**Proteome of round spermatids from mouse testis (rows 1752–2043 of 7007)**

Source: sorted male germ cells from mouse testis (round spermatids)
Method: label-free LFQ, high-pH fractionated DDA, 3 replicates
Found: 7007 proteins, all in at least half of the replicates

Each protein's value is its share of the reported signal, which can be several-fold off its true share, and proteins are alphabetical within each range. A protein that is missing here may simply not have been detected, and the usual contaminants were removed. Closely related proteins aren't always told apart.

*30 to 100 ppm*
Alanyl-tRNA editing protein Aarsd1 (Aarsd1); Acyl-CoA-binding domain-containing protein 6 (Acbd6); Proteasomal ubiquitin receptor ADRM1 (Adrm1); Alkyldihydroxyacetonephosphate synthase, peroxisomal (Agps); A-kinase anchor protein 8 (Akap8); A-kinase anchor protein 8-like (Akap8l); Aldose reductase-related protein 2 (Akr1b8); Aldehyde dehydrogenase family 16 member A1 (Aldh16a1); Aldehyde dehydrogenase 1A1 (Aldh1a1); Methylmalonate-semialdehyde/malonate-semialdehyde dehydrogenase [acylating], mitochondrial (Aldh6a1); Annexin A2 (Anxa2); DCC-interacting protein 13-alpha (Appl1); Actin-related protein 2/3 complex subunit 2 (Arpc2); Arylsulfatase A (Arsa); Arsenite methyltransferase (As3mt); Activating signal cointegrator 1 complex subunit 3 (Ascc3); ATPase family AAA domain-containing protein 2 (Atad2); Ubiquitin-like modifier-activating enzyme ATG7 (Atg7).
Atlastin-2 (Atl2); ATP synthase F(0) complex subunit g, mitochondrial (Atp5mg); V-type proton ATPase subunit F (Atp6v1f); Tyrosine-protein kinase BAZ1B (Baz1b); BBSome complex member BBS7 (Bbs7); Protein bicaudal D homolog 2 (Bicd2); Bromodomain-containing protein 8 (Brd8); Transcription factor BTF3 (Btf3); Calreticulin-3 (Calr3); Calumenin (Calu); F-actin-capping protein subunit alpha-2 (Capza2); Cation channel sperm-associated auxiliary subunit epsilon (Catspere); Girdin (Ccdc88a); Phosphatidate cytidylyltransferase 1 (Cds1); Protein CDV3 (Cdv3); Cilia- and flagella-associated protein 97 (Cfap97); Choline dehydrogenase, mitochondrial (Chdh); CDGSH iron-sulfur domain-containing protein 3, mitochondrial (Cisd3).
Cyclin-dependent kinases regulatory subunit 2 (Cks2); Clustered mitochondria protein homolog (Cluh); Cap-specific mRNA (nucleoside-2'-O-)-methyltransferase 1 (Cmtr1); Conserved oligomeric Golgi complex subunit 8 (Cog8); Coordinator of PRMT5 and differentiation stimulator (Coprs); Ubiquinone biosynthesis protein COQ9, mitochondrial (Coq9); Cleavage and polyadenylation specificity factor subunit 4 (Cpsf4); Carnitine O-palmitoyltransferase 1, muscle isoform (Cpt1b); Cleavage stimulation factor subunit 2 (Cstf2); RNA polymerase-associated protein CTR9 homolog (Ctr9); Cathepsin D (Ctsd); CWF19-like protein 2 (Cwf19l2); ATP-dependent RNA helicase DDX19A (Ddx19a); Probable ATP-dependent RNA helicase DDX41 (Ddx41); Probable ATP-dependent RNA helicase DDX59 (Ddx59); Protein DEK (Dek); DENN domain-containing protein 5B (Dennd5b); Dehydrogenase/reductase SDR family member 4 (Dhrs4).
Dynein axonemal assembly factor 4 (Dnaaf4); Dedicator of cytokinesis protein 7 (Dock7); Destrin (Dstn); Dynein light chain 1, cytoplasmic (Dynll1); Dynein light chain roadblock-type 2 (Dynlrb2); EF-hand calcium-binding domain-containing protein 5 (Efcab5); Eukaryotic translation initiation factor 1 (Eif1); Translation initiation factor eIF2B subunit delta (Eif2b4); Elongin-A (Eloa); Echinoderm microtubule-associated protein-like 4 (Eml4); Alpha-endosulfine (Ensa); Endoplasmic reticulum-Golgi intermediate compartment protein 2 (Ergic2); Exonuclease 3'-5' domain-containing protein 2 (Exd2); Exosome complex component 10 (Exosc10); Protein FAM118A (Fam118a); Soluble lamin-associated protein of 75 kDa (Fam169a); Protein FAM98A (Fam98a); Fanconi anemia group I protein homolog (Fanci).
Filamin-B (Flnb); Ketosamine-3-kinase (Fn3krp); Gamma-aminobutyric acid receptor-associated protein (Gabarap/Gabarapl1); Glutamine amidotransferase-like class 1 domain-containing protein 3, mitochondrial (Gatd3); Gametogenetin (Ggn); Glucose-induced degradation protein 8 homolog (Gid8); GRB10-interacting GYF protein 2 (Gigyf2); Glomulin (Glmn); Ganglioside GM2 activator (Gm2a); Mannose-1-phosphate guanylyltransferase catalytic subunit beta (Gmppb); Nucleolar GTP-binding protein 2 (Gnl2); General transcription factor IIH subunit 2 (Gtf2h2); GTP-binding protein 1 (Gtpbp1); Guanylate kinase (Guk1); Host cell factor 1 (Hcfc1); E3 ubiquitin-protein ligase HECTD1 (Hectd1); Lymphocyte-specific helicase (Hells); HORMA domain-containing protein 1 (Hormad1).
Heterochromatin protein 1-binding protein 3 (Hp1bp3); Protein HTATIP2 (Htatip2); Isoamyl acetate-hydrolyzing esterase 1 homolog (Iah1); Intraflagellar transport protein 20 homolog (Ift20); Intraflagellar transport protein 43 homolog (Ift43); Insulin-like growth factor 2 mRNA-binding protein 3 (Igf2bp3); Protein INCA1 (Inca1); Integrator complex subunit 13 (IntS13); Integrator complex subunit 4 (Ints4); Integrator complex subunit 7 (Ints7); Izumo sperm-egg fusion protein 4 (Izumo4); Uncharacterized protein KIAA2013 (Kiaa2013); Importin subunit alpha-3 (Kpna4); Leucine-rich repeat flightless-interacting protein 2 (Lrrfip2); U6 snRNA-associated Sm-like protein LSm3 (Lsm3); U6 snRNA-associated Sm-like protein LSm5 (Lsm5); U6 snRNA-associated Sm-like protein LSm7 (Lsm7); Microtubule-associated protein 1 light chain 3 beta (Map1lc3b).
Malonyl-CoA-acyl carrier protein transacylase, mitochondrial (Mcat); Mapk-regulated corepressor-interacting protein 1 (Mcrip1); Malate dehydrogenase, cytoplasmic (Mdh1); Male-enhanced antigen 1 (Mea1); Mediator of RNA polymerase II transcription subunit 1 (Med1); Methionine aminopeptidase 1 (Metap1); N(6)-adenosine-methyltransferase catalytic subunit METTL3 (Mettl3); Microfibrillar-associated protein 1B (Mfap1b/Mfap1a); MIF4G domain-containing protein (Mif4gd); Probable ubiquitin carboxyl-terminal hydrolase MINDY-4 (Mindy4); Proliferation marker protein Ki-67 (Mki67); Myeloid leukemia factor 1 (Mlf1); Modulator of apoptosis 1 (Moap1); Protein MON2 homolog (Mon2); RNA helicase Mov10l1 (Mov10l1); M-phase phosphoprotein 8 (Mphosph8); Double-strand break repair protein MRE11 (Mre11); Methionine-R-sulfoxide reductase B3, mitochondrial (Msrb3).
Myeloid-derived growth factor (Mydgf); Myosin regulatory light chain 12B (Myl12b); Myosin light chain 4 (Myl4); Unconventional myosin-Va (Myo5a); N-alpha-acetyltransferase 11 (Naa11); N-alpha-acetyltransferase 50 (Naa50); N-acetylneuraminate-9-phosphate synthase (Nans); Protein NDRG3 (Ndrg3); NADH dehydrogenase [ubiquinone] 1 beta subcomplex subunit 3 (Ndufb3); NADH dehydrogenase [ubiquinone] 1 beta subcomplex subunit 5, mitochondrial (Ndufb5); NADH dehydrogenase [ubiquinone] 1 beta subcomplex subunit 9 (Ndufb9); Nebulette (Nebl); Serine/threonine-protein kinase Nek4 (Nek4); Negative elongation factor B (Nelfb); Negative elongation factor E (Nelfe); Neurofibromin (Nf1); Deaminated glutathione amidase (Nit1); 60S ribosomal export protein NMD3 (Nmd3).
Nucleoside diphosphate kinase homolog 7 (Nme7); Non-POU domain-containing octamer-binding protein (Nono); Non-structural maintenance of chromosomes element 1 homolog (Nsmce1); N-terminal Xaa-Pro-Lys N-methyltransferase 1 (Ntmt1); Nuclear pore complex protein Nup160 (Nup160); Nucleoporin Nup37 (Nup37); Nucleoporin p58/p45 (Nup58); ADP-ribose glycohydrolase OARD1 (Oard1); Protein OS-9 (Os9); Oxysterol-binding protein-related protein 8 (Osbpl8); 3-oxoacyl-[acyl-carrier-protein] synthase, mitochondrial (Oxsm); RNA polymerase II-associated factor 1 homolog (Paf1); Platelet-activating factor acetylhydrolase IB subunit alpha1 (Pafah1b3); Mitochondrial import inner membrane translocase subunit TIM16 (Pam16); Poly(rC)-binding protein 3 (Pcbp3); Programmed cell death protein 6 (Pdcd6); Prefoldin subunit 1 (Pfdn1); Prefoldin subunit 2 (Pfdn2).
Prefoldin subunit 6 (Pfdn6); D-3-phosphoglycerate dehydrogenase (Phgdh); Phosphatidylinositol 4-kinase alpha (Pi4ka); E3 SUMO-protein ligase PIAS4 (Pias4); Phosphatidylinositol-binding clathrin assembly protein (Picalm); GPI-anchor transamidase (Pigk); PITH domain-containing protein 1 (Pithd1); Paraneoplastic antigen Ma1 homolog (Pnma1); Polymerase delta-interacting protein 2 (Poldip2); DNA-directed RNA polymerase II subunit RPB3 (Polr2c); DNA-directed RNA polymerases I, II, and III subunit RPABC1 (Polr2e); Protein O-mannosyl-transferase 2 (Pomt2); Liprin-alpha-2 (Ppfia2); Peptidyl-prolyl cis-trans isomerase G (Ppig); Peptidyl-prolyl cis-trans isomerase-like 1 (Ppil1); RING-type E3 ubiquitin-protein ligase PPIL2 (Ppil2); Peptidyl-prolyl cis-trans isomerase-like 4 (Ppil4); E3 ubiquitin-protein ligase PPP1R11 (Ppp1r11).
Nuclear inhibitor of protein phosphatase 1 (Ppp1r8); Serine/threonine-protein phosphatase 2A catalytic subunit alpha isoform (Ppp2ca); Serine/threonine-protein phosphatase 2A 55 kDa regulatory subunit B alpha isoform (Ppp2r2a); Protein phosphatase 3 catalytic subunit alpha (Ppp3ca); Serine/threonine-protein phosphatase 4 regulatory subunit 3B (Ppp4r3b); Peptidylprolyl isomerase domain and WD repeat-containing protein 1 (Ppwd1); Guanine nucleotide-exchange factor SEC12 (Preb); DNA-dependent protein kinase catalytic subunit (Prkdc); Serine/threonine-protein kinase PRP4 homolog (Prp4k); U4/U6 small nuclear ribonucleoprotein Prp31 (Prpf31); Pre-mRNA-processing factor 40 homolog B (Prpf40b); Probable threonine protease PRSS50 (Prss50); Proteasome activator complex subunit 1 (Psme1); Proteasome assembly chaperone 2 (Psmg2); Prostaglandin reductase 2 (Ptgr2); Pumilio homolog 1 (Pum1); Transcriptional activator protein Pur-alpha (Pura); Pyrroline-5-carboxylate reductase 2 (Pycr2).
Transcriptional regulator QRICH1 (Qrich1); Ras-related protein Rab-10 (Rab10); Rab11 family-interacting protein 2 (Rab11fip2); Ras-related protein Rab-21 (Rab21); Ras-related protein Rab-4B (Rab4b); Ras-related protein Rab-5B (Rab5b); Rab GTPase-activating protein 1 (Rabgap1); Rab GTPase-activating protein 1-like (Rabgap1l); RNA-binding protein 12B-A (Rbm12b1); RNA-binding protein 12B-B (Rbm12b2); RNA-binding protein 42 (Rbm42); E3 ubiquitin-protein ligase RBX1 (Rbx1); Protein RER1 (Rer1); Replication factor C subunit 4 (Rfc4); E3 ubiquitin-protein ligase RNF114 (Rnf114); E3 ubiquitin-protein ligase BRE1A (Rnf20); Rho-associated protein kinase 2 (Rock2); Ropporin-1 (Ropn1).
Ribosomal protein S6 kinase alpha-3 (Rps6ka3); Ribosomal protein S6 kinase alpha-5 (Rps6ka5); Ribosomal L1 domain-containing protein 1 (Rsl1d1); SAYSvFN domain-containing protein 1 (Saysd1); Secretory carrier-associated membrane protein 1 (Scamp1); N-terminal kinase-like protein (Scyl1); Succinate dehydrogenase cytochrome b560 subunit, mitochondrial (Sdhc); Protein transport protein Sec61 subunit alpha isoform 2 (Sec61a2); Translocation protein SEC62 (Sec62); Sentrin-specific protease 3 (Senp3); Septin-7 (Septin7); NAD-dependent protein deacetylase sirtuin-2 (Sirt2); Mitochondrial carnitine/acylcarnitine carrier protein (Slc25a20); STE20-like serine/threonine-protein kinase (Slk); SWI/SNF-related matrix-associated actin-dependent regulator of chromatin subfamily D member 1 (Smarcd1); Single-pass membrane and coiled-coil domain-containing protein 2 (Smco2); Small nuclear ribonucleoprotein F (Snrpf); Sorting nexin-2 (Snx2).
Sorbitol dehydrogenase (Sord); Sperm acrosome membrane-associated protein 3 (Spaca3); C-Jun-amino-terminal kinase-interacting protein 4 (Spag9); Signal peptidase complex subunit 3 (Spcs3); SLIT-ROBO Rho GTPase-activating protein 2 (Srgap2); Signal recognition particle 9 kDa protein (Srp9); SRSF protein kinase 1 (Srpk1); Stromal interaction molecule 1 (Stim1); STE20/SPS1-related proline-alanine-rich protein kinase (Stk39); Striatin-4 (Strn4); E3 ubiquitin-protein ligase CHIP (Stub1); Syntaxin-binding protein 2 (Stxbp2); SURP and G-patch domain-containing protein 1 (Sugp1); ATP-dependent RNA helicase SUPV3L1, mitochondrial (Supv3l1); Transcription initiation factor TFIID subunit 5 (Taf5); Transcription initiation factor TFIID subunit 9 (Taf9); Transcription elongation factor A protein 1 (Tcea1); Treacle protein (Tcof1).
T-complex protein 11 (Tcp11); Tyrosyl-DNA phosphodiesterase 1 (Tdp1); Testis-expressed protein 10 (Tex10); THO complex subunit 1 (Thoc1); THO complex subunit 5 homolog (Thoc5); Mitochondrial import inner membrane translocase subunit Tim8 B (Timm8b); Transketolase-like protein 1 (Tktl1); Sigma intracellular receptor 2 (Tmem97); Transportin-3 (Tnpo3); Mitochondrial import receptor subunit TOM22 homolog (Tomm22); Mitochondrial import receptor subunit TOM40 homolog (Tomm40); DNA topoisomerase 3-beta-1 (Top3b); TP53-binding protein 1 (Tp53bp1); Tropomyosin alpha-3 chain (Tpm3); Trafficking protein particle complex subunit 11 (Trappc11); Trafficking protein particle complex subunit 12 (Trappc12); E3 ubiquitin-protein ligase TRIM33 (Trim33); tRNA methyltransferase 10 homolog A (Trmt10a).
Transformation/transcription domain-associated protein (Trrap); Testis-specific gene 10 protein (Tsga10); Tetratricopeptide repeat protein 5 (Ttc5); Twinfilin-2 (Twf2); Thioredoxin reductase 1, cytoplasmic (Txnrd1); Ubiquitin-protein ligase E3C (Ube3c); Ubiquilin-4 (Ubqln4); UBX domain-containing protein 4 (Ubxn4); Ubiquitin carboxyl-terminal hydrolase 42 (Usp42); Ubiquitin carboxyl-terminal hydrolase 48 (Usp48); Ubiquitin carboxyl-terminal hydrolase 8 (Usp8); Vitamin K epoxide reductase complex subunit 1-like protein 1 (Vkorc1l1); Vacuolar protein sorting-associated protein 4B (Vps4b); WD repeat and HMG-box DNA-binding protein 1 (Wdhd1); WD repeat-containing protein 11 (Wdr11); WD repeat-containing protein 48 (Wdr48); WD repeat-containing protein 70 (Wdr70); Pre-mRNA-splicing factor SYF1 (Xab2).
Xaa-Pro aminopeptidase 3 (Xpnpep3); Zinc finger CCCH domain-containing protein 15 (Zc3h15); Zinc finger MYM-type protein 2 (Zmym2); Zinc finger Ran-binding domain-containing protein 2 (Zranb2).